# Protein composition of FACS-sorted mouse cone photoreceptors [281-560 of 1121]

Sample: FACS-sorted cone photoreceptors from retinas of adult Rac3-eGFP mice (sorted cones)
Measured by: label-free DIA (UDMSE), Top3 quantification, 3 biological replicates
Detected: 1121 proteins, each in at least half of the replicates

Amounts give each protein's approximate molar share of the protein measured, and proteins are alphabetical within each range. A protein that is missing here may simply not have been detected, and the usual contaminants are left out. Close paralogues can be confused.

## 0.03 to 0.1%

| Gene | Description |
| --- | --- |
| Acaa1b | 3-ketoacyl-CoA thiolase B, peroxisomal |
| Acin1 | Apoptotic chromatin condensation inducer in the nucleus |
| Acot7 | Cytosolic acyl coenzyme A thioester hydrolase |
| Acsl6 | Long-chain-fatty-acid--CoA ligase 6 |
| Actn2 | Alpha-actinin-2 |
| Actr1a | Alpha-centractin |
| Acyp1 | Acylphosphatase-1 |
| Add1 | Alpha-adducin |
| Adsl | Adenylosuccinate lyase |
| Agpat3 | 1-acyl-sn-glycerol-3-phosphate acyltransferase gamma |
| Agpat4 | 1-acyl-sn-glycerol-3-phosphate acyltransferase delta |
| Aipl1 | Aryl-hydrocarbon-interacting protein-like 1 |
| Akr1b1 | Aldo-keto reductase family 1 member B1 |
| Alad | Delta-aminolevulinic acid dehydratase |
| Alms1 | Centrosome-associated protein ALMS1 |
| Alyref | THO complex subunit 4 |
| Ampd2 | AMP deaminase 2 |
| Anp32b | Acidic leucine-rich nuclear phosphoprotein 32 family member B |
| Ap1b1 | AP-1 complex subunit beta-1 |
| Ap2a2 | AP-2 complex subunit alpha-2 |
| Api5 | Apoptosis inhibitor 5 |
| Arl6 | ADP-ribosylation factor-like protein 6 |
| Arrb1 | Beta-arrestin-1 |
| Atp2a2 | Sarcoplasmic/endoplasmic reticulum calcium ATPase 2 |
| Atp5f1c | ATP synthase F(1) complex subunit gamma, mitochondrial |
| Atp6v1c1 | V-type proton ATPase subunit C 1 |
| Atp6v1d | V-type proton ATPase subunit D |
| Atp6v1g1 | V-type proton ATPase subunit G 1 |
| Bcl9l | B-cell CLL/lymphoma 9-like protein |
| Blmh | Bleomycin hydrolase |
| Bpnt1 | 3'(2'),5'-bisphosphate nucleotidase 1 |
| Bub3 | Mitotic checkpoint protein BUB3 |
| C2cd2l | Phospholipid transfer protein C2CD2L |
| Cacybp | Calcyclin-binding protein |
| Cadm2 | Cell adhesion molecule 2 |
| Cand1 | Cullin-associated NEDD8-dissociated protein 1 |
| Capzb | F-actin-capping protein subunit beta |
| Cbr1 | Carbonyl reductase [NADPH] 1 |
| Ccar2 | Cell cycle and apoptosis regulator protein 2 |
| Ccdc183 | Coiled-coil domain-containing protein 183 |
| Ccdc85b | Coiled-coil domain-containing protein 85B |
| Cct3 | T-complex protein 1 subunit gamma |
| Cct4 | T-complex protein 1 subunit delta |
| Cdc37 | Hsp90 co-chaperone Cdc37 |
| Cdipt | CDP-diacylglycerol--inositol 3-phosphatidyltransferase |
| Cds1 | Phosphatidate cytidylyltransferase 1 |
| Cirbp | Cold-inducible RNA-binding protein |
| Cnrip1 | CB1 cannabinoid receptor-interacting protein 1 |
| Cops2 | COP9 signalosome complex subunit 2 |
| Cops4 | COP9 signalosome complex subunit 4 |
| Cops5 | COP9 signalosome complex subunit 5 |
| Cops8 | COP9 signalosome complex subunit 8 |
| Cplx3 | Complexin-3 |
| Cplx4 | Complexin-4 |
| Crmp1 | Dihydropyrimidinase-related protein 1 |
| Crx | Cone-rod homeobox protein |
| Ctbp1 | C-terminal-binding protein 1 |
| Cycs | Cytochrome c, somatic |
| Dazap1 | DAZ-associated protein 1 |
| Dcps | m7GpppX diphosphatase |
| Dctn2 | Dynactin subunit 2 |
| Ddb1 | DNA damage-binding protein 1 |
| Ddx17 | Probable ATP-dependent RNA helicase DDX17 |
| Dhx15 | ATP-dependent RNA helicase DHX15 |
| Dhx9 | ATP-dependent RNA helicase A |
| Dlat | Dihydrolipoyllysine-residue acetyltransferase component of pyruvate dehydrogenase complex, mitochondrial |
| Dld | Dihydrolipoyl dehydrogenase, mitochondrial |
| Dlg5 | Disks large homolog 5 |
| Dnajc5 | DnaJ homolog subfamily C member 5 |
| Dnajc8 | DnaJ homolog subfamily C member 8 |
| Dnajc9 | DnaJ homolog subfamily C member 9 |
| Dnm1 | Dynamin-1 |
| Dnpep | Aspartyl aminopeptidase |
| Dpysl4 | Dihydropyrimidinase-related protein 4 |
| Dync1li1 | Cytoplasmic dynein 1 light intermediate chain 1 |
| Eci1 | Enoyl-CoA delta isomerase 1, mitochondrial |
| Eef1g | Elongation factor 1-gamma |
| Eef2 | Elongation factor 2 |
| Eftud2 | 116 kDa U5 small nuclear ribonucleoprotein component |
| Eif2s1 | Eukaryotic translation initiation factor 2 subunit 1 |
| Eif4a1 | Eukaryotic initiation factor 4A-I |
| Eif4a2 | Eukaryotic initiation factor 4A-II |
| Epb41 | Protein 4.1 |
| Erh | Enhancer of rudimentary homolog |
| Erlin2 | Erlin-2 |
| Ewsr1 | RNA-binding protein EWS |
| Fam98b | Protein FAM98B |
| Farsb | Phenylalanine--tRNA ligase beta subunit |
| Fubp1 | Far upstream element-binding protein 1 |
| G6pd2 | Glucose-6-phosphate 1-dehydrogenase 2 |
| Ganab | Neutral alpha-glucosidase AB |
| Gdi2 | Rab GDP dissociation inhibitor beta |
| Glod4 | Glyoxalase domain-containing protein 4 |
| Glul | Glutamine synthetase |
| Gngt2 | Guanine nucleotide-binding protein G(I)/G(S)/G(O) subunit gamma-T2 |
| Gpx4 | Phospholipid hydroperoxide glutathione peroxidase GPX4 |
| Gtf2i | General transcription factor II-I |
| Hacd3 | Very-long-chain (3R)-3-hydroxyacyl-CoA dehydratase 3 |
| Hagh | Hydroxyacylglutathione hydrolase, mitochondrial |
| Hba | Hemoglobin subunit alpha |
| Hbb-b1 | Hemoglobin subunit beta-1 |
| Hdac1 | Histone deacetylase 1 |
| Hdac2 | Histone deacetylase 2 |
| Hdgf | Hepatoma-derived growth factor |
| Hibadh | 3-hydroxyisobutyrate dehydrogenase, mitochondrial |
| Hint1 | Adenosine 5'-monophosphoramidase HINT1 |
| Hk1 | Hexokinase-1 |
| Hmcn1 | Hemicentin-1 |
| Hnrnpa0 | Heterogeneous nuclear ribonucleoprotein A0 |
| Hnrnpc | Heterogeneous nuclear ribonucleoproteins C1/C2 |
| Hnrnpdl | Heterogeneous nuclear ribonucleoprotein D-like |
| Hspa1b | Heat shock 70 kDa protein 1B |
| Hspa1l | Heat shock 70 kDa protein 1-like |
| Hsph1 | Heat shock protein 105 kDa |
| Hyou1 | Hypoxia up-regulated protein 1 |
| Idh3g | Isocitrate dehydrogenase [NAD] subunit gamma 1, mitochondrial |
| Il1r1 | Interleukin-1 receptor type 1 |
| Immt | MICOS complex subunit Mic60 |
| Krt7 | Keratin, type II cytoskeletal 7 |
| Lgalsl | Galectin-related protein |
| Lmna | Prelamin-A/C |
| Lmnb2 | Lamin-B2 |
| Luc7l2 | Putative RNA-binding protein Luc7-like 2 |
| Luc7l3 | Luc7-like protein 3 |
| Magoh | Protein mago nashi homolog |
| Map1lc3b | Microtubule-associated protein 1 light chain 3 beta |
| Map4 | Microtubule-associated protein 4 |
| Map6 | Microtubule-associated protein 6 |
| Mat2a | S-adenosylmethionine synthase isoform type-2 |
| Me2 | NAD-dependent malic enzyme, mitochondrial |
| Mgarp | Protein MGARP |
| Mgst3 | Glutathione S-transferase 3, mitochondrial |
| Mpdu1 | Mannose-P-dolichol utilization defect 1 protein |
| Msi1 | RNA-binding protein Musashi homolog 1 |
| Msi2 | RNA-binding protein Musashi homolog 2 |
| mt-Co3 | Cytochrome c oxidase subunit 3 |
| Mtatp8 | ATP synthase F(0) complex subunit 8 |
| Ndufa10 | NADH dehydrogenase [ubiquinone] 1 alpha subcomplex subunit 10, mitochondrial |
| Ndufa5 | NADH dehydrogenase [ubiquinone] 1 alpha subcomplex subunit 5 |
| Ndufa6 | NADH dehydrogenase [ubiquinone] 1 alpha subcomplex subunit 6 |
| Ndufa8 | NADH dehydrogenase [ubiquinone] 1 alpha subcomplex subunit 8 |
| Ndufb10 | NADH dehydrogenase [ubiquinone] 1 beta subcomplex subunit 10 |
| Ndufb11 | NADH dehydrogenase [ubiquinone] 1 beta subcomplex subunit 11, mitochondrial |
| Ndufb3 | NADH dehydrogenase [ubiquinone] 1 beta subcomplex subunit 3 |
| Ndufb4 | NADH dehydrogenase [ubiquinone] 1 beta subcomplex subunit 4 |
| Ndufb5 | NADH dehydrogenase [ubiquinone] 1 beta subcomplex subunit 5, mitochondrial |
| Ndufb8 | NADH dehydrogenase [ubiquinone] 1 beta subcomplex subunit 8, mitochondrial |
| Ndufs2 | NADH dehydrogenase [ubiquinone] iron-sulfur protein 2, mitochondrial |
| Ndufs4 | NADH dehydrogenase [ubiquinone] iron-sulfur protein 4, mitochondrial |
| Ndufv1 | NADH dehydrogenase [ubiquinone] flavoprotein 1, mitochondrial |
| Nipsnap2 | Protein NipSnap homolog 2 |
| Npepps | Puromycin-sensitive aminopeptidase |
| Nptn | Neuroplastin |
| Nudt21 | Cleavage and polyadenylation specificity factor subunit 5 |
| Opn1mw | Medium-wave-sensitive opsin 1 |
| Otx1 | Homeobox protein OTX1 |
| P4hb | Protein disulfide-isomerase |
| Pa2g4 | Proliferation-associated protein 2G4 |
| Pabpc1 | Polyadenylate-binding protein 1 |
| Pacsin1 | Protein kinase C and casein kinase substrate in neurons protein 1 |
| Pdc | Phosducin |
| Pdha1 | Pyruvate dehydrogenase E1 component subunit alpha, somatic form, mitochondrial |
| Pdxk | Pyridoxal kinase |
| Pebp1 | Phosphatidylethanolamine-binding protein 1 |
| Pfn1 | Profilin-1 |
| Pgm1 | Phosphoglucomutase-1 |
| Pkp1 | Plakophilin-1 |
| Pof1b | Protein POF1B |
| Ppa2 | Inorganic pyrophosphatase 2, mitochondrial |
| Ppp2ca | Serine/threonine-protein phosphatase 2A catalytic subunit alpha isoform |
| Prdx3 | Thioredoxin-dependent peroxide reductase, mitochondrial |
| Prdx5 | Peroxiredoxin-5, mitochondrial |
| Prkar2a | cAMP-dependent protein kinase type II-alpha regulatory subunit |
| Prkar2b | cAMP-dependent protein kinase type II-beta regulatory subunit |
| Prpf19 | Pre-mRNA-processing factor 19 |
| Prph2 | Peripherin-2 |
| Prps1 | Ribose-phosphate pyrophosphokinase 1 |
| Psma3 | Proteasome subunit alpha type-3 |
| Psma4 | Proteasome subunit alpha type-4 |
| Psma6 | Proteasome subunit alpha type-6 |
| Psma7 | Proteasome subunit alpha type-7 |
| Psmb1 | Proteasome subunit beta type-1 |
| Psmb3 | Proteasome subunit beta type-3 |
| Pspc1 | Paraspeckle component 1 |
| Pura | Transcriptional activator protein Pur-alpha |
| Pycr3 | Pyrroline-5-carboxylate reductase 3 |
| Qdpr | Dihydropteridine reductase |
| Rab14 | Ras-related protein Rab-14 |
| Rab1b | Ras-related protein Rab-1B |
| Rab2a | Ras-related protein Rab-2A |
| Rac3 | Ras-related C3 botulinum toxin substrate 3 |
| Raly | RNA-binding protein Raly |
| Rbm14 | RNA-binding protein 14 |
| Rbm39 | RNA-binding protein 39 |
| Rbp3 | Retinol-binding protein 3 |
| Rdh12 | Retinol dehydrogenase 12 |
| Rheb | GTP-binding protein Rheb |
| Rhoa | Transforming protein RhoA |
| Rnmt | mRNA cap guanine-N(7) methyltransferase |
| Rpl10 | Large ribosomal subunit protein uL16 |
| Rpl12 | Large ribosomal subunit protein uL11 |
| Rpl19 | Large ribosomal subunit protein eL19 |
| Rpl22 | Large ribosomal subunit protein eL22 |
| Rpl23a | Large ribosomal subunit protein uL23 |
| Rpl27 | Large ribosomal subunit protein eL27 |
| Rpl27a | Large ribosomal subunit protein uL15 |
| Rpl31 | Large ribosomal subunit protein eL31 |
| Rpl7a | Large ribosomal subunit protein eL8 |
| Rpn1 | Dolichyl-diphosphooligosaccharide--protein glycosyltransferase subunit 1 |
| Rpn2 | Dolichyl-diphosphooligosaccharide--protein glycosyltransferase subunit 2 |
| Rprd1b | Regulation of nuclear pre-mRNA domain-containing protein 1B |
| Rps13 | Small ribosomal subunit protein uS15 |
| Rps18 | Small ribosomal subunit protein uS13 |
| Rps20 | Small ribosomal subunit protein uS10 |
| Rps25 | Small ribosomal subunit protein eS25 |
| Rps3a | Small ribosomal subunit protein eS1 |
| Rps4x | Small ribosomal subunit protein eS4 |
| Rps5 | Small ribosomal subunit protein uS7 |
| Rps6 | Small ribosomal subunit protein eS6 |
| Rps8 | Small ribosomal subunit protein eS8 |
| Rps9 | Small ribosomal subunit protein uS4 |
| Rtn3 | Reticulon-3 |
| Ruvbl1 | RuvB-like 1 |
| Ruvbl2 | RuvB-like 2 |
| S100a16 | Protein S100-A16 |
| Sae1 | SUMO-activating enzyme subunit 1 |
| Sarnp | SAP domain-containing ribonucleoprotein |
| Scrn1 | Secernin-1 |
| Sdha | Succinate dehydrogenase [ubiquinone] flavoprotein subunit, mitochondrial |
| Sdhb | Succinate dehydrogenase [ubiquinone] iron-sulfur subunit, mitochondrial |
| Sf3a1 | Splicing factor 3A subunit 1 |
| Sf3a3 | Splicing factor 3A subunit 3 |
| Sf3b3 | Splicing factor 3B subunit 3 |
| Sh3gl2 | Endophilin-A1 |
| Slc25a11 | Mitochondrial 2-oxoglutarate/malate carrier protein |
| Slc25a12 | Electrogenic aspartate/glutamate antiporter SLC25A12, mitochondrial |
| Smarcc2 | SWI/SNF complex subunit SMARCC2 |
| Snap91 | Clathrin coat assembly protein AP180 |
| Sncb | Beta-synuclein |
| Snrnp70 | U1 small nuclear ribonucleoprotein 70 kDa |
| Snrpa | U1 small nuclear ribonucleoprotein A |
| Snrpb | Small nuclear ribonucleoprotein-associated protein B |
| Snrpd1 | Small nuclear ribonucleoprotein Sm D1 |
| Snrpd3 | Small nuclear ribonucleoprotein Sm D3 |
| Snrpe | Small nuclear ribonucleoprotein E |
| Snu13 | NHP2-like protein 1 |
| Snx12 | Sorting nexin-12 |
| Sod2 | Superoxide dismutase [Mn], mitochondrial |
| Spsb1 | SPRY domain-containing SOCS box protein 1 |
| Sptbn1 | Spectrin beta chain, non-erythrocytic 1 |
| Srsf4 | Serine/arginine-rich splicing factor 4 |
| Srsf5 | Serine/arginine-rich splicing factor 5 |
| Ssb | Lupus La protein homolog |
| Ssrp1 | FACT complex subunit SSRP1 |
| Sub1 | Activated RNA polymerase II transcriptional coactivator p15 |
| Sumo2 | Small ubiquitin-related modifier 2 |
| Syne2 | Nesprin-2 |
| Tcea1 | Transcription elongation factor A protein 1 |
| Tcp1 | T-complex protein 1 subunit alpha |
| Thrap3 | Thyroid hormone receptor-associated protein 3 |
| Tmed10 | Transmembrane emp24 domain-containing protein 10 |
| Tmem109 | Voltage-gated monoatomic cation channel TMEM109 |
| Tmpo | Lamina-associated polypeptide 2, isoforms beta/delta/epsilon/gamma |
| Tmx1 | Thioredoxin-related transmembrane protein 1 |
| Top2b | DNA topoisomerase 2-beta |
| Tra2b | Transformer-2 protein homolog beta |
| Tsn | Translin |
| Tubb6 | Tubulin beta-6 chain |
| Tulp1 | Tubby-related protein 1 |
| U2af2 | Splicing factor U2AF 65 kDa subunit |
| Uap1 | UDP-N-acetylhexosamine pyrophosphorylase |
| Uba2 | SUMO-activating enzyme subunit 2 |
| Ube2d3 | Ubiquitin-conjugating enzyme E2 D3 |
| Ube2m | NEDD8-conjugating enzyme Ubc12 |
| Uqcr10 | Cytochrome b-c1 complex subunit 9 |
| Uqcrb | Cytochrome b-c1 complex subunit 7 |
| Uqcrfs1 | Cytochrome b-c1 complex subunit Rieske, mitochondrial |
| Vapa | Vesicle-associated membrane protein-associated protein A |
| Vdac3 | Non-selective voltage-gated ion channel VDAC3 |
| Ybx1 | Y-box-binding protein 1 |